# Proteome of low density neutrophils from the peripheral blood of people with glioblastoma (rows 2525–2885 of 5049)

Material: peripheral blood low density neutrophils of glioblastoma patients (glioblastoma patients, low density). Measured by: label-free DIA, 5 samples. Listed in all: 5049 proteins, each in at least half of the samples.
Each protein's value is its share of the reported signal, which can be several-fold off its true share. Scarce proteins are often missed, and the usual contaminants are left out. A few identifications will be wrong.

| gene | description | abundance (ppm) |
| --- | --- | --- |
| RPA3 | Replication protein A 14 kDa subunit | 17 |
| DENND2D | DENN domain-containing protein 2D | 17 |
| CPOX | Oxygen-dependent coproporphyrinogen-III oxidase, mitochondrial | 17 |
| METAP1 | Methionine aminopeptidase 1 | 17 |
| UPF2 | Regulator of nonsense transcripts 2 | 17 |
| RBM10 | RNA-binding protein 10 | 17 |
| ACOT2 | Acyl-coenzyme A thioesterase 2, mitochondrial | 17 |
| GSK3A | Glycogen synthase kinase-3 alpha | 17 |
| UBR1 | E3 ubiquitin-protein ligase UBR1 | 17 |
| NRBF2 | Nuclear receptor-binding factor 2 | 17 |
| HDLBP | Vigilin | 17 |
| PABPC4 | Polyadenylate-binding protein 4 | 17 |
| NUDCD1 | NudC domain-containing protein 1 | 17 |
| PFKFB3 | 6-phosphofructo-2-kinase/fructose-2,6-bisphosphatase 3 | 17 |
| TM6SF1 | Transmembrane 6 superfamily member 1 | 17 |
| RNF13 | E3 ubiquitin-protein ligase RNF13 | 17 |
| MYLK | Myosin light chain kinase, smooth muscle | 17 |
| ATP5IF1 | ATPase inhibitor, mitochondrial | 17 |
| ACP3 | Prostatic acid phosphatase | 17 |
| PURA | Transcriptional activator protein Pur-alpha | 17 |
| TM9SF3 | Transmembrane 9 superfamily member 3 | 17 |
| NRF1 | Nuclear respiratory factor 1 | 17 |
| ATE1 | Arginyl-tRNA--protein transferase 1 | 17 |
| NFX1 | Transcriptional repressor NF-X1 | 17 |
| NADK2 | NAD kinase 2, mitochondrial | 17 |
| ACOX3 | Peroxisomal acyl-coenzyme A oxidase 3 | 17 |
| ARL3 | ADP-ribosylation factor-like protein 3 | 17 |
| PAPOLA | Poly(A) polymerase alpha | 17 |
| LCMT1 | Leucine carboxyl methyltransferase 1 | 17 |
| DTNBP1 | Dysbindin | 17 |
| RAB4B | Ras-related protein Rab-4B | 17 |
| RBBP9 | Serine hydrolase RBBP9 | 17 |
| SPPL2A | Signal peptide peptidase-like 2A | 17 |
| PATL1 | Protein PAT1 homolog 1 | 17 |
| HSPH1 | Heat shock protein 105 kDa | 17 |
| HGSNAT | Heparan-alpha-glucosaminide N-acetyltransferase | 17 |
| SEC61B | Protein transport protein Sec61 subunit beta | 17 |
| MBOAT2 | Membrane-bound glycerophospholipid O-acyltransferase 2 | 17 |
| CTNNBL1 | Beta-catenin-like protein 1 | 17 |
| EFL1 | Elongation factor-like GTPase 1 | 17 |
| WDR91 | WD repeat-containing protein 91 | 17 |
| NDC1 | Nucleoporin NDC1 | 17 |
| BLOC1S1 | Biogenesis of lysosome-related organelles complex 1 subunit 1 | 17 |
| PPP4R1 | Serine/threonine-protein phosphatase 4 regulatory subunit 1 | 17 |
| LAIR1 | Leukocyte-associated immunoglobulin-like receptor 1 | 17 |
| IFIT2 | Interferon-induced protein with tetratricopeptide repeats 2 | 17 |
| BPGM | Bisphosphoglycerate mutase | 17 |
| LACTB2 | Endoribonuclease LACTB2 | 17 |
| MICU1 | Calcium uptake protein 1, mitochondrial | 17 |
| TFG | Protein TFG | 17 |
| CFD | Complement factor D | 17 |
| BAG1 | BAG family molecular chaperone regulator 1 | 17 |
| HDDC2 | 5'-deoxynucleotidase HDDC2 | 17 |
| RAVER1 | Ribonucleoprotein PTB-binding 1 | 17 |
| AGO2 | Protein argonaute-2 | 16 |
| CNTRL | Centriolin | 16 |
| RAB37 | Ras-related protein Rab-37 | 16 |
| UBL5 | Ubiquitin-like protein 5 | 16 |
| POLR2C | DNA-directed RNA polymerase II subunit RPB3 | 16 |
| NDUFS2 | NADH dehydrogenase [ubiquinone] iron-sulfur protein 2, mitochondrial | 16 |
| PDZD8 | PDZ domain-containing protein 8 | 16 |
| AGO4 | Protein argonaute-4 | 16 |
| STX4 | Syntaxin-4 | 16 |
| GALE | UDP-glucose 4-epimerase | 16 |
| NPEPL1 | Probable aminopeptidase NPEPL1 | 16 |
| MIA3 | Transport and Golgi organization protein 1 homolog | 16 |
| MIA2 | Melanoma inhibitory activity protein 2 | 16 |
| SRGAP2 | SLIT-ROBO Rho GTPase-activating protein 2 | 16 |
| TRAPPC6B | Trafficking protein particle complex subunit 6B | 16 |
| HACD3 | Very-long-chain (3R)-3-hydroxyacyl-CoA dehydratase 3 | 16 |
| ERH | Enhancer of rudimentary homolog | 16 |
| CRIP1 | Cysteine-rich protein 1 | 16 |
| RXRA | Retinoic acid receptor RXR-alpha | 16 |
| RPL38 | Large ribosomal subunit protein eL38 | 16 |
| SEL1L | Protein sel-1 homolog 1 | 16 |
| CLASP1 | CLIP-associating protein 1 | 16 |
| SLC12A9 | Solute carrier family 12 member 9 | 16 |
| IK | Protein Red | 16 |
| CD37 | Leukocyte antigen CD37 | 16 |
| NDUFV2 | NADH dehydrogenase [ubiquinone] flavoprotein 2, mitochondrial | 16 |
| INTS3 | Integrator complex subunit 3 | 16 |
| UBE4B | Ubiquitin conjugation factor E4 B | 16 |
| RBBP5 | Retinoblastoma-binding protein 5 | 16 |
| SYMPK | Symplekin | 16 |
| SEH1L | Nucleoporin SEH1 | 16 |
| PPP4R2 | Serine/threonine-protein phosphatase 4 regulatory subunit 2 | 16 |
| EIF2B5 | Translation initiation factor eIF2B subunit epsilon | 16 |
| STAM2 | Signal transducing adapter molecule 2 | 16 |
| SART1 | U4/U6.U5 tri-snRNP-associated protein 1 | 16 |
| CRYZ | Quinone oxidoreductase | 16 |
| NBN | Nibrin | 16 |
| PFDN1 | Prefoldin subunit 1 | 16 |
| IL1RAP | Interleukin-1 receptor accessory protein | 16 |
| PAG1 | Phosphoprotein associated with glycosphingolipid-enriched microdomains 1 | 16 |
| CD300A | CMRF35-like molecule 8 | 16 |
| PIGS | GPI-anchor transamidase component PIGS | 16 |
| PHPT1 | 14 kDa phosphohistidine phosphatase | 16 |
| IMPA2 | Inositol monophosphatase 2 | 16 |
| XRCC4 | DNA repair protein XRCC4 | 16 |
| HACD4 | Very-long-chain (3R)-3-hydroxyacyl-CoA dehydratase 4 | 16 |
| UQCR10 | Cytochrome b-c1 complex subunit 9 | 16 |
| BNIP2 | BCL2/adenovirus E1B 19 kDa protein-interacting protein 2 | 16 |
| THUMPD1 | THUMP domain-containing protein 1 | 16 |
| CLCN7 | H(+)/Cl(-) exchange transporter 7 | 16 |
| GK | Glycerol kinase | 16 |
| P2RX4 | P2X purinoceptor 4 | 16 |
| ZW10 | Centromere/kinetochore protein zw10 homolog | 16 |
| ATAD2B | ATPase family AAA domain-containing protein 2B | 16 |
| DDRGK1 | DDRGK domain-containing protein 1 | 16 |
| GSK3B | Glycogen synthase kinase-3 beta | 16 |
| PHYKPL | 5-phosphohydroxy-L-lysine phospho-lyase | 16 |
| SEC24B | Protein transport protein Sec24B | 16 |
| LILRA5 | Leukocyte immunoglobulin-like receptor subfamily A member 5 | 16 |
| ITGA5 | Integrin alpha-5 | 16 |
| JAML | Junctional adhesion molecule-like | 16 |
| SCARB2 | Lysosome membrane protein 2 | 16 |
| PPWD1 | Peptidylprolyl isomerase domain and WD repeat-containing protein 1 | 16 |
| DERL1 | Derlin-1 | 16 |
| NT5C3A | Cytosolic 5'-nucleotidase 3A | 16 |
| STK17B | Serine/threonine-protein kinase 17B | 16 |
| CREB1 | Cyclic AMP-responsive element-binding protein 1 | 15 |
| CTCF | Transcriptional repressor CTCF | 15 |
| CYRIA | CYFIP-related Rac1 interactor A | 15 |
| NDUFB9 | NADH dehydrogenase [ubiquinone] 1 beta subcomplex subunit 9 | 15 |
| RBM15 | RNA-binding protein 15 | 15 |
| NCAPH | Condensin complex subunit 2 | 15 |
| HMGN4 | High mobility group nucleosome-binding domain-containing protein 4 | 15 |
| PPP1R9B | Neurabin-2 | 15 |
| SLC12A6 | Solute carrier family 12 member 6 | 15 |
| C2CD5 | C2 domain-containing protein 5 | 15 |
| ABHD5 | 1-acylglycerol-3-phosphate O-acyltransferase ABHD5 | 15 |
| DHX16 | Pre-mRNA-splicing factor ATP-dependent RNA helicase DHX16 | 15 |
| VPS26C | Vacuolar protein sorting-associated protein 26C | 15 |
| NUP188 | Nucleoporin NUP188 | 15 |
| CCZ1B/CCZ1 | Vacuolar fusion protein CCZ1 homolog B | 15 |
| CWF19L1 | CWF19-like protein 1 | 15 |
| IGBP1 | Immunoglobulin-binding protein 1 | 15 |
| GALK2 | N-acetylgalactosamine kinase | 15 |
| NAA10 | N-alpha-acetyltransferase 10 | 15 |
| STAMBP | STAM-binding protein | 15 |
| TWF1 | Twinfilin-1 | 15 |
| GGPS1 | Geranylgeranyl pyrophosphate synthase | 15 |
| FKBP8 | Peptidyl-prolyl cis-trans isomerase FKBP8 | 15 |
| GOLGA2 | Golgin subfamily A member 2 | 15 |
| WDR7 | WD repeat-containing protein 7 | 15 |
| LEMD2 | LEM domain-containing protein 2 | 15 |
| CDC73 | Parafibromin | 15 |
| NCAPG | Condensin complex subunit 3 | 15 |
| GBP2 | Guanylate-binding protein 2 | 15 |
| CREG1 | Protein CREG1 | 15 |
| KTN1 | Kinectin | 15 |
| PARP10 | Protein mono-ADP-ribosyltransferase PARP10 | 15 |
| PPIG | Peptidyl-prolyl cis-trans isomerase G | 15 |
| GNPAT | Dihydroxyacetone phosphate acyltransferase | 15 |
| CDS2 | Phosphatidate cytidylyltransferase 2 | 15 |
| CPQ | Carboxypeptidase Q | 15 |
| PPM1G | Protein phosphatase 1G | 15 |
| MYD88 | Myeloid differentiation primary response protein MyD88 | 15 |
| RABEP1 | Rab GTPase-binding effector protein 1 | 15 |
| MCM4 | DNA replication licensing factor MCM4 | 15 |
| ARL11 | ADP-ribosylation factor-like protein 11 | 15 |
| B4GALT1 | Beta-1,4-galactosyltransferase 1 | 15 |
| BCLAF1 | Bcl-2-associated transcription factor 1 | 15 |
| TBC1D10B | TBC1 domain family member 10B | 15 |
| GOLGB1 | Golgin subfamily B member 1 | 15 |
| OGFRL1 | Opioid growth factor receptor-like protein 1 | 15 |
| PHOSPHO1 | Phosphoethanolamine/phosphocholine phosphatase | 15 |
| TUBGCP2 | Gamma-tubulin complex component 2 | 15 |
| SHOC2 | Leucine-rich repeat protein SHOC-2 | 15 |
| WDR77 | Methylosome protein WDR77 | 15 |
| RANBP3 | Ran-binding protein 3 | 15 |
| PTP4A2 | Protein tyrosine phosphatase type IVA 2 | 15 |
| FADD | FAS-associated death domain protein | 15 |
| TRANK1 | TPR and ankyrin repeat-containing protein 1 | 15 |
| WIPI1 | WD repeat domain phosphoinositide-interacting protein 1 | 15 |
| MAP3K5 | Mitogen-activated protein kinase kinase kinase 5 | 15 |
| BORCS6 | BLOC-1-related complex subunit 6 | 15 |
| MCM7 | DNA replication licensing factor MCM7 | 15 |
| SHC1 | SHC-transforming protein 1 | 15 |
| TNIP2 | TNFAIP3-interacting protein 2 | 15 |
| WWP2 | NEDD4-like E3 ubiquitin-protein ligase WWP2 | 15 |
| PAIP1 | Polyadenylate-binding protein-interacting protein 1 | 15 |
| PRTFDC1 | Phosphoribosyltransferase domain-containing protein 1 | 15 |
| PARP9 | Protein mono-ADP-ribosyltransferase PARP9 | 15 |
| IL17RA | Interleukin-17 receptor A | 15 |
| METAP2 | Methionine aminopeptidase 2 | 14 |
| KYAT3 | Kynurenine--oxoglutarate transaminase 3 | 14 |
| TIA1 | Cytotoxic granule associated RNA binding protein TIA1 | 14 |
| CTDP1 | RNA polymerase II subunit A C-terminal domain phosphatase | 14 |
| ARFIP1 | Arfaptin-1 | 14 |
| ABCC1 | Multidrug resistance-associated protein 1 | 14 |
| AOAH | Acyloxyacyl hydrolase | 14 |
| KIF13B | Kinesin-like protein KIF13B | 14 |
| ZC3H15 | Zinc finger CCCH domain-containing protein 15 | 14 |
| PPP6R2 | Serine/threonine-protein phosphatase 6 regulatory subunit 2 | 14 |
| MAPRE2 | Microtubule-associated protein RP/EB family member 2 | 14 |
| IWS1 | Protein IWS1 homolog | 14 |
| CSTF3 | Cleavage stimulation factor subunit 3 | 14 |
| MTMR1 | Phosphatidylinositol-3-phosphate phosphatase MTMR1 | 14 |
| CLPB | Mitochondrial disaggregase | 14 |
| C7orf25 | UPF0415 protein C7orf25 | 14 |
| PCIF1 | mRNA (2'-O-methyladenosine-N(6)-)-methyltransferase | 14 |
| GCNT1 | Beta-1,3-galactosyl-O-glycosyl-glycoprotein beta-1,6-N-acetylglucosaminyltransferase | 14 |
| GCC2 | GRIP and coiled-coil domain-containing protein 2 | 14 |
| IFIT3 | Interferon-induced protein with tetratricopeptide repeats 3 | 14 |
| RBCK1 | RanBP-type and C3HC4-type zinc finger-containing protein 1 | 14 |
| PPP1R12C | Protein phosphatase 1 regulatory subunit 12C | 14 |
| HINT3 | Adenosine 5'-monophosphoramidase HINT3 | 14 |
| FAF2 | FAS-associated factor 2 | 14 |
| NAXE | NAD(P)H-hydrate epimerase | 14 |
| FAM91A1 | Protein FAM91A1 | 14 |
| JMJD6 | Bifunctional arginine demethylase and lysyl-hydroxylase JMJD6 | 14 |
| NDUFA8 | NADH dehydrogenase [ubiquinone] 1 alpha subcomplex subunit 8 | 14 |
| RPS29 | Small ribosomal subunit protein uS14 | 14 |
| NUP43 | Nucleoporin Nup43 | 14 |
| SYVN1 | E3 ubiquitin-protein ligase synoviolin | 14 |
| PTEN | Phosphatidylinositol 3,4,5-trisphosphate 3-phosphatase and dual-specificity protein phosphatase PTEN | 14 |
| HELZ2 | 3'-5' exoribonuclease HELZ2 | 14 |
| SNF8 | Vacuolar-sorting protein SNF8 | 14 |
| QKI | KH domain-containing RNA-binding protein QKI | 14 |
| TRADD | Tumor necrosis factor receptor type 1-associated DEATH domain protein | 14 |
| CARS2 | Probable cysteine--tRNA ligase, mitochondrial | 14 |
| SEC24D | Protein transport protein Sec24D | 14 |
| POGLUT3 | Protein O-glucosyltransferase 3 | 14 |
| ARFGEF2 | Brefeldin A-inhibited guanine nucleotide-exchange protein 2 | 14 |
| BCR | Breakpoint cluster region protein | 14 |
| IFT25 | Intraflagellar transport protein 25 homolog | 14 |
| CHTOP | Chromatin target of PRMT1 protein | 14 |
| TECPR1 | Tectonin beta-propeller repeat-containing protein 1 | 14 |
| RBM4 | RNA-binding protein 4 | 14 |
| SNX18 | Sorting nexin-18 | 14 |
| PFDN5 | Prefoldin subunit 5 | 14 |
| SLC25A10 | Mitochondrial dicarboxylate carrier | 14 |
| SIPA1L1 | Signal-induced proliferation-associated 1-like protein 1 | 14 |
| TIAL1 | Nucleolysin TIAR | 14 |
| GAS7 | Growth arrest-specific protein 7 | 14 |
| ARMH3 | Armadillo-like helical domain-containing protein 3 | 14 |
| RTF1 | RNA polymerase-associated protein RTF1 homolog | 14 |
| CEBPA | CCAAT/enhancer-binding protein alpha | 14 |
| PNPO | Pyridoxine-5'-phosphate oxidase | 14 |
| NFAM1 | NFAT activation molecule 1 | 14 |
| METTL9 | Protein-L-histidine N-pros-methyltransferase | 14 |
| SPAG1 | Sperm-associated antigen 1 | 14 |
| DYNLL1 | Dynein light chain 1, cytoplasmic | 14 |
| RAB33A | Ras-related protein Rab-33A | 14 |
| CORO2A | Coronin-2A | 14 |
| PPIH | Peptidyl-prolyl cis-trans isomerase H | 14 |
| TBL1X | F-box-like/WD repeat-containing protein TBL1X | 14 |
| CYB5B | Cytochrome b5 type B | 14 |
| SERPINC1 | Antithrombin-III | 14 |
| MACROH2A2 | Core histone macro-H2A.2 | 14 |
| RFT1 | Man(5)GlcNAc(2)-PP-dolichol translocation protein RFT1 | 14 |
| LMTK2 | Serine/threonine-protein kinase LMTK2 | 14 |
| TBC1D24 | TBC1 domain family member 24 | 14 |
| MAFG | Transcription factor MafG | 14 |
| PITRM1 | Presequence protease, mitochondrial | 14 |
| THOC6 | THO complex subunit 6 | 14 |
| ERGIC1 | Endoplasmic reticulum-Golgi intermediate compartment protein 1 | 14 |
| FCGRT | IgG receptor FcRn large subunit p51 | 14 |
| CPSF2 | Cleavage and polyadenylation specificity factor subunit 2 | 14 |
| EFR3A | Protein EFR3 homolog A | 14 |
| CD300LF | CMRF35-like molecule 1 | 14 |
| ADRM1 | Proteasomal ubiquitin receptor ADRM1 | 14 |
| FUCA2 | Plasma alpha-L-fucosidase | 14 |
| GSTM2 | Glutathione S-transferase Mu 2 | 14 |
| TRAPPC12 | Trafficking protein particle complex subunit 12 | 13 |
| NAGLU | Alpha-N-acetylglucosaminidase | 13 |
| DDI2 | Protein DDI1 homolog 2 | 13 |
| SP110 | Sp110 nuclear body protein | 13 |
| S1PR4 | Sphingosine 1-phosphate receptor 4 | 13 |
| RAD23A | UV excision repair protein RAD23 homolog A | 13 |
| CARD6 | Caspase recruitment domain-containing protein 6 | 13 |
| TRAPPC13 | Trafficking protein particle complex subunit 13 | 13 |
| CASP6 | Caspase-6 | 13 |
| WAPL | Wings apart-like protein homolog | 13 |
| DCAF7 | DDB1- and CUL4-associated factor 7 | 13 |
| MIOS | GATOR2 complex protein MIOS | 13 |
| COPS5 | COP9 signalosome complex subunit 5 | 13 |
| MYO1E | Unconventional myosin-Ie | 13 |
| SRRM1 | Serine/arginine repetitive matrix protein 1 | 13 |
| PPT1 | Palmitoyl-protein thioesterase 1 | 13 |
| RNF149 | E3 ubiquitin-protein ligase RNF149 | 13 |
| EEF1E1 | Eukaryotic translation elongation factor 1 epsilon-1 | 13 |
| C4A | Complement C4-A | 13 |
| EXOSC2 | Exosome complex component RRP4 | 13 |
| ACACA | Acetyl-CoA carboxylase 1 | 13 |
| SRRM2 | Serine/arginine repetitive matrix protein 2 | 13 |
| NPL | N-acetylneuraminate lyase | 13 |
| SLC25A1 | Tricarboxylate transport protein, mitochondrial | 13 |
| PLA2G4A | Cytosolic phospholipase A2 | 13 |
| RNASEH2C | Ribonuclease H2 subunit C | 13 |
| ATG5 | Autophagy protein 5 | 13 |
| GUK1 | Guanylate kinase | 13 |
| BRCC3 | Lys-63-specific deubiquitinase BRCC36 | 13 |
| NDOR1 | NADPH-dependent diflavin oxidoreductase 1 | 13 |
| UBXN6 | UBX domain-containing protein 6 | 13 |
| CLEC4E | C-type lectin domain family 4 member E | 13 |
| DPF2 | Zinc finger protein ubi-d4 | 13 |
| CIAO2A | Cytosolic iron-sulfur assembly component 2A | 13 |
| MSH2 | DNA mismatch repair protein Msh2 | 13 |
| SNRPA | U1 small nuclear ribonucleoprotein A | 13 |
| RUSF1 | RUS family member 1 | 13 |
| HECTD1 | E3 ubiquitin-protein ligase HECTD1 | 13 |
| TRAF6 | TNF receptor-associated factor 6 | 13 |
| UBE2R2 | Ubiquitin-conjugating enzyme E2 R2 | 13 |
| UBAP2L | Ubiquitin-associated protein 2-like | 13 |
| HAL | Histidine ammonia-lyase | 13 |
| CGAS | Cyclic GMP-AMP synthase | 13 |
| RBM17 | Splicing factor 45 | 13 |
| ZFR | Zinc finger RNA-binding protein | 13 |
| ECI1 | Enoyl-CoA delta isomerase 1, mitochondrial | 13 |
| PUS1 | Pseudouridylate synthase 1 homolog | 13 |
| ALG2 | Alpha-1,3/1,6-mannosyltransferase ALG2 | 13 |
| SCAF4 | SR-related and CTD-associated factor 4 | 13 |
| HLA-F | HLA class I histocompatibility antigen, alpha chain F | 13 |
| DBI | Acyl-CoA-binding protein | 13 |
| PPP1R8 | Nuclear inhibitor of protein phosphatase 1 | 13 |
| UGCG | Ceramide glucosyltransferase | 13 |
| SGTA | Small glutamine-rich tetratricopeptide repeat-containing protein alpha | 13 |
| COPS7B | COP9 signalosome complex subunit 7b | 13 |
| GTF2F2 | General transcription factor IIF subunit 2 | 13 |
| GGACT | Gamma-glutamylaminecyclotransferase | 13 |
| MTHFS | 5-formyltetrahydrofolate cyclo-ligase | 13 |
| KIAA0930 | Uncharacterized protein KIAA0930 | 13 |
| PHF5A | PHD finger-like domain-containing protein 5A | 13 |
| MCCC1 | Methylcrotonoyl-CoA carboxylase subunit alpha, mitochondrial | 13 |
| LRRC40 | Leucine-rich repeat-containing protein 40 | 13 |
| ACYP1 | Acylphosphatase-1 | 13 |
| MINDY1 | Ubiquitin carboxyl-terminal hydrolase MINDY-1 | 13 |
| IFIT1 | Antiviral innate immune response effector IFIT1 | 13 |
| PAF1 | RNA polymerase II-associated factor 1 homolog | 13 |
| XPO4 | Exportin-4 | 12 |
| ASCC3 | Activating signal cointegrator 1 complex subunit 3 | 12 |
| CSF2RA | Granulocyte-macrophage colony-stimulating factor receptor subunit alpha | 12 |
| PTPRA | Receptor-type tyrosine-protein phosphatase alpha | 12 |
| DIABLO | Diablo IAP-binding mitochondrial protein | 12 |
| AAGAB | Alpha- and gamma-adaptin-binding protein p34 | 12 |
| MSH6 | DNA mismatch repair protein Msh6 | 12 |
| TRIM4 | E3 ubiquitin-protein ligase TRIM4 | 12 |
| LANCL2 | LanC-like protein 2 | 12 |
| PAN3 | PAN2-PAN3 deadenylation complex subunit PAN3 | 12 |
| ARL6IP6 | ADP-ribosylation factor-like protein 6-interacting protein 6 | 12 |
| UEVLD | Ubiquitin-conjugating enzyme E2 variant 3 | 12 |
| PPAT | Amidophosphoribosyltransferase | 12 |
| AOC1 | Diamine oxidase [copper-containing] | 12 |
| FMR1 | Fragile X messenger ribonucleoprotein 1 | 12 |
| ARHGAP12 | Rho GTPase-activating protein 12 | 12 |
| FAAH | Fatty-acid amide hydrolase 1 | 12 |
| CSNK1A1 | Casein kinase I isoform alpha | 12 |
| CEACAM4 | Cell adhesion molecule CEACAM4 | 12 |
| EBP | 3-beta-hydroxysteroid-Delta(8),Delta(7)-isomerase | 12 |
| ATG4B | Cysteine protease ATG4B | 12 |
| PLBD2 | Putative phospholipase B-like 2 | 12 |
| OXER1 | Oxoeicosanoid receptor 1 | 12 |
| VSTM1 | V-set and transmembrane domain-containing protein 1 | 12 |
| NDUFB5 | NADH dehydrogenase [ubiquinone] 1 beta subcomplex subunit 5, mitochondrial | 12 |
| SMPD4 | Sphingomyelin phosphodiesterase 4 | 12 |
| CGGBP1 | CGG triplet repeat-binding protein 1 | 12 |
| BCAT2 | Branched-chain-amino-acid aminotransferase, mitochondrial | 12 |
| UBE3A | Ubiquitin-protein ligase E3A | 12 |
| BPTF | Nucleosome-remodeling factor subunit BPTF | 12 |